Prefoldin subunit 5 (PFD5), Arabidopsis thaliana [P57742]

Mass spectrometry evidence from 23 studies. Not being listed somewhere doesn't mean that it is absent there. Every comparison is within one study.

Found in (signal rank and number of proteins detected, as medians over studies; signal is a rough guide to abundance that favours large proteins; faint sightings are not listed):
cultured cells | #960 of 3500 (3 studies, 220 to 3600)
whole plant | #1800 of 4900 (3 studies, 1700 to 3100)
leaf | #1600 of 3200 (5 studies, 770 to 2800)
dry seed | #1700 of 2800 (1 study)
cell suspension culture | #2200 of 4800 (1 study)
seedling | #2400 of 4900 (7 studies, 840 to 2800)
leaf epidermis | #2500 of 3700 (1 study)
seed | #5200 of 7800 (1 study)

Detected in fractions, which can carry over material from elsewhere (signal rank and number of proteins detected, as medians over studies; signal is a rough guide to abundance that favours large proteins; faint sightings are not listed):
cell suspension culture, soluble fraction | #930 of 6000 (1 study)

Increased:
Arabidopsis thaliana plants | nitrogen starvation vs control with nitrogen, in atg5 knockout | 1.7-fold (n=4)